== Expansin-like B1 (EXLB1), Arabidopsis thaliana ==

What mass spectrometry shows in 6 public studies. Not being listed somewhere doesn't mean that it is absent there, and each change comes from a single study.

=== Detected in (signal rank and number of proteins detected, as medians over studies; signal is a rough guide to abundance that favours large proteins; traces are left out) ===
• root: #3200 of 7100 (4 studies, 1700 to 5100)
• shoot: #3400 of 6100 (2 studies, 3100 to 3800)
• whole plant: #6800 of 10000 (1 study)

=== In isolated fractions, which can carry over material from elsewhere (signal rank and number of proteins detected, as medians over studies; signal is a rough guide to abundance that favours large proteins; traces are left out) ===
• leaf, cell wall: #370 of 2300 (1 study)

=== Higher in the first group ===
• roots of Arabidopsis thaliana Col-0 seedlings; 300 mM mannitol vs control, 24 h: 6.2x (n=4)

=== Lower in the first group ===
• roots of 11-day-old Arabidopsis thaliana seedlings; 10 mM KNO3 vs 1 mM KNO3, in nlp7 mutant: 11x (n=4)